== Collagen alpha-2(I) chain isoform X1 (col1a2), Danio rerio [Q6IQX2] ==

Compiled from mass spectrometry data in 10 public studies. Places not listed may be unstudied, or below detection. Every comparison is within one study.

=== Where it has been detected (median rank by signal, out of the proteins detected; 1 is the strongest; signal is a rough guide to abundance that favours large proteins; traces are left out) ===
  testis [no. 27 of 1100 (1 study)]
  larva [no. 85 of 1300 (1 study)]
  larval trunk [no. 470 of 5700 (1 study)]
  PAC2 cells [no. 830 of 6400 (1 study)]
  heart ventricle [no. 270 of 440 (1 study)]
  eye [no. 530 of 1700 (2 studies, 30 to 1000)]
  heart [no. 500 of 1200 (1 study)]
  atrium [no. 1300 of 5300 (1 study)]
  ventricle [no. 1600 of 5000 (1 study)]
  liver [no. 1300 of 3000 (2 studies, 160 to 2400)]

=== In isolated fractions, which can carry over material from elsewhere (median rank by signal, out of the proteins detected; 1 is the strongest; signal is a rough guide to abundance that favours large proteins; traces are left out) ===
  heart ventricle, half-decellularized extracellular matrix [no. 15 of 370 (1 study)]
  heart ventricle, decellularized extracellular matrix [no. 22 of 360 (1 study)]

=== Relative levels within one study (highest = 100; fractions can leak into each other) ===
  fractions of heart ventricle: decellularized extracellular matrix 100, half-decellularized extracellular matrix 75, whole 3

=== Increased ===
  zebrafish PAC2 embryonic cell line cultured cells | day 14 (stationary phase) vs day 8 (exponential phase) | 3.3× (n=4)
  zebrafish PAC2 embryonic cell line cultured cells | day 28 (late stationary phase) vs day 4 (early exponential phase) | 4.9× (n=3)
  zebrafish PAC2 embryonic cell line cultured cells | day 18 (early stationary phase) vs day 7 (mid-exponential phase) | 2.5× (n=3)

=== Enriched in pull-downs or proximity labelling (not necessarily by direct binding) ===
  ventricles of adult zebrafish hearts | fully decellularized vs native whole ventricles | 34× (n=3)
  ventricles of adult zebrafish hearts | half-decellularized vs native whole ventricles | 27× (n=3)